**M0R2C6 serine--tRNA ligase, Homo sapiens**

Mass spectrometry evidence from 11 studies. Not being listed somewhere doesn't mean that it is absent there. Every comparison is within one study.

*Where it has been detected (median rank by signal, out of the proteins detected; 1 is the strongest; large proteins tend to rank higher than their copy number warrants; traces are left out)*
- K029A cells [no. 550 of 6600 (1 study)]
- Ewing sarcoma cells [no. 1400 of 7300 (1 study)]
- SW1463 cells [no. 2000 of 8600 (1 study)]
- MEL202 R625G-DEG cells [no. 2300 of 7900 (1 study)]
- hCMEC/D3 cells [no. 1600 of 3200 (1 study)]
- cultured cancer cells [no. 2800 of 8300 (1 study)]
- CD4+ T cells [no. 2200 of 4200 (1 study)]
- ACH-3P cells [no. 1700 of 2600 (1 study)]
- A549-hACE2 cells [no. 4000 of 6700 (1 study)]
- A549-hACE2 cells (Homo sapiens with Severe acute respiratory syndrome coronavirus 2) [no. 4000 of 6700 (1 study)]

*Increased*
- human Ff-I01 iPSCs differentiated into hepatocyte-like cells in 2D culture; day 13 of differentiation vs day 0 iPSCs: 1.6x (n=3)
- human Ff-I01 iPSCs differentiated into hepatocyte-like cells in 2D culture; day 17 of differentiation vs day 0 iPSCs: 2.7x (n=2)
- human Ff-I01 iPSCs differentiated into hepatocyte-like cells in 2D culture; day 21 of differentiation vs day 0 iPSCs: 1.7x (n=3)

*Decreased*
- human HEK293 cells; BI03058451 (1 µM, 24 h) vs DMSO: 1.7x (n=3)
- human HEK293 cells; cycloheximide (100 µg/ml, 24 h) vs DMSO: 1.7x (n=3)
- human HEK293 cells; CC-885 (1 µM, 24 h) vs DMSO: 1.7x (n=3)
- human Ff-I01 iPSCs differentiated into hepatocyte-like cells in 2D culture; day 4 of differentiation vs day 0 iPSCs: 1.3x (n=2)